## Succinate-semialdehyde dehydrogenase (VIT_19s0085g00880), Vitis vinifera [F6H9T6]

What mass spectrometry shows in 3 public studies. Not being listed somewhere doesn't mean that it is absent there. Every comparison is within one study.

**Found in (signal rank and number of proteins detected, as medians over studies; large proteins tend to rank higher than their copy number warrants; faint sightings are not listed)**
- leaf (Vitis vinifera with Grapevine red blotch virus)	no. 220 of 3000 (1 study)
- leaf	no. 250 of 2900 (1 study)
- young leaf	no. 230 of 2400 (1 study)
- young leaf (Vitis vinifera with Grapevine red blotch virus)	no. 260 of 2400 (1 study)
- leaf petiole (Vitis vinifera with Grapevine red blotch virus)	no. 470 of 4000 (1 study)
- berry skin	no. 310 of 1000 (1 study)
- leaf petiole	no. 630 of 3900 (1 study)
- berry skin (Vitis vinifera with Vitis berlandieri with Vitis riparia)	no. 350 of 1000 (1 study)
- berry skin (Vitis vinifera with Vitis labrusca)	no. 440 of 820 (1 study)

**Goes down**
- veraison vs pre-veraison [berry mesocarp of Niagara Rosada grapevine]: 3.1× (n=3)
- post-veraison vs pre-veraison [berry mesocarp of Niagara Rosada grapevine]: 3.8× (n=3)